**Macaca mulatta Dihydrolipoyllysine-residue succinyltransferase component of 2-oxoglutarate dehydrogenase complex, mitochondrial (DLST)**

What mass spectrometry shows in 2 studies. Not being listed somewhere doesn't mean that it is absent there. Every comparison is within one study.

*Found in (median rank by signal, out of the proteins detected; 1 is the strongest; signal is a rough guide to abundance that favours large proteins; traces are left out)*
• kidney | no. 100 of 5900 (1 study)
• heart | no. 94 of 3300 (1 study)
• thymus | no. 210 of 6800 (1 study)
• adrenal gland | no. 240 of 7100 (1 study)
• supramarginal gyrus | no. 280 of 6200 (1 study)
• superior temporal gyrus | no. 300 of 6000 (1 study)
• hippocampus | no. 310 of 5800 (1 study)
• hypothalamus | no. 350 of 6100 (1 study)
• skeletal muscle | no. 220 of 2000 (1 study)
• frontal pole | no. 380 of 6000 (1 study)
• skin of back | no. 360 of 5300 (1 study)
• stomach | no. 410 of 6600 (1 study)
• duodenum | no. 400 of 5900 (1 study)
• cecum | no. 420 of 6500 (1 study)
• ileocecum | no. 420 of 5300 (1 study)
• pancreas | no. 430 of 5300 (1 study)
• femoral artery | no. 350 of 3500 (1 study)
• fallopian tube | no. 490 of 6400 (1 study)
• aortic arch | no. 440 of 4800 (1 study)
• spleen | no. 540 of 6400 (1 study)
• femoral vein | no. 400 of 3300 (1 study)
• carotid artery | no. 480 of 4500 (1 study)
• ovary | no. 470 of 4400 (1 study)
• lung | no. 580 of 6200 (1 study)
• pituitary gland | no. 650 of 7200 (1 study)
• thyroid gland | no. 580 of 5000 (1 study)
• primary visual cortex | no. 290 of 1200 (1 study)
• facial skin | no. 500 of 3400 (1 study)
• entorhinal cortex | no. 310 of 1300 (1 study)
• liver | no. 620 of 4900 (1 study)
• uterus | no. 830 of 4800 (1 study)
• dorsolateral prefrontal cortex | no. 400 of 1100 (1 study)